**Small polar metabolites in whole brain hemispheres of untreated Long Evans rats (positive-mode LC-MS)**

The left brain hemisphere was taken from untreated Long Evans rats, rinsed in cold saline and flash frozen in liquid nitrogen. These animals were the uninjected controls in a study of how a single cocaine dose, or repeated dosing followed by withdrawal, alters cerebral metabolite pools. Extracts were profiled by reversed-phase LC-MS in positive ion mode, which favours amines, amino acids, choline compounds and nucleobases.

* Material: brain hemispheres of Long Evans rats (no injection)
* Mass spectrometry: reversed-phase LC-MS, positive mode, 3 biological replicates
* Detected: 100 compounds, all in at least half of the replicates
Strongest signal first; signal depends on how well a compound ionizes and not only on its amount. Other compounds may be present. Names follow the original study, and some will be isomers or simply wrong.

1. Creatine
2. Glutamine
3. GABA
4. N-Acetylaspartic acid
5. Hypoxanthine
6. Choline
7. Nicotinamide
8. Phosphocholine
9. Glycerophosphocholine
10. Leucine
11. Inosine
12. Aspartic acid
13. Threonine or Homoserine
14. Phenylalanine
15. Valine or 5-Aminopentanoic acid or Norvaline
16. Proline
17. Methionine
18. Carnitine
19. Pyroglutamic acid
20. Tryptophan
21. LPE 20:4
22. Alanine or Sarcosine
23. Taurine
24. LPE 22:6
25. Deoxycarnitine
26. LPE 18:1
27. Adenine
28. Glutathione disulfide
29. Pantothenic acid
30. Methionine sulfoxide
31. LPE 22:4
32. Uracil
33. Citrulline
34. Cytidine
35. Guanosine
36. 4-Guanidinobutanoic acid
37. LPC 16:0
38. Isocytosine
39. D-Malic acid
40. Cysteine
41. Deoxyguanosine
42. Uridine
43. N-Acetylarginine
44. Guanidinoacetic acid
45. Pyridoxal
46. N-Acetylneuraminic acid
47. Guanine
48. Dihydrouracil
49. Isocitric acid
50. Pipecolic acid
51. Methylhistidine
52. AMP
53. Glycerol
54. N-Acetylglutamic acid
55. LPE 18:0
56. N-alpha-Acetyllysine
57. N-Acetylalanine
58. Phosphate
59. N1-Methylnicotinamide
60. Ribose
61. Dopamine
62. Phenethylamine
63. CMP
64. 2-Aminoadipic acid or N-Methylglutamic acid
65. Succinic acid
66. Deoxycytidine
67. Glyceric acid
68. Citric acid
69. CAR 4:0
70. LPC 22:6
71. Glycerol 3-phosphate
72. CAR 5:0;OH
73. Serotonin
74. Urocanic acid
75. Cytosine
76. Nonanoic acid
77. Tetrahydrothiophene 1-oxide
78. 3-Hydroxy-3-methylglutaric acid
79. CAR 5:0
80. CAR 3:0
81. Ethylmalonic acid
82. Dihydroorotic acid
83. Cysteinylglycine
84. Leucyl-Proline
85. 5-Hydroxylysine
86. Uric acid
87. LPC 20:4
88. trans-Cinnamic acid
89. Imidazoleacetic acid
90. LPC 16:1
91. 2,4-Dihydroxyacetophenone
92. N-Acetylputrescine
93. O-Succinylhomoserine
94. Thymine
95. Deoxyuridine
96. Pyridoxine
97. Palmitoleic acid
98. N1-Methyl-4-pyridone-5-carboxamide
99. 5-Hydroxytryptophan
100. L-DOPA

Creatine, glutamine, GABA and N-acetylaspartate lead the list, matching the high-energy-buffering, neurotransmitter-rich chemistry of brain tissue; N-acetylaspartate is made almost only by neurons. Choline, phosphocholine and glycerophosphocholine, the head-group pool for membrane phospholipids, are also prominent. Dopamine and serotonin are detected only at low intensity, as expected when whole hemispheres dilute the monoaminergic regions.